Title: S1P 18:1;O2

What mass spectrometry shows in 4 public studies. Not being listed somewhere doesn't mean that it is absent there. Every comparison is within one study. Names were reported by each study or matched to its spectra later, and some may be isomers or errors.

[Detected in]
* blood plasma (Canis lupus familiaris) | 1 study
* blood plasma (Homo sapiens) | 1 study
* blood plasma (Mus musculus) | 1 study
* blood plasma (Rattus norvegicus) | 1 study

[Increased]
* dnPI3K transgene (homozygous) vs non-transgenic, females — atria of approximately 20-week-old female FVB/N mice — 2.2-fold (n=10)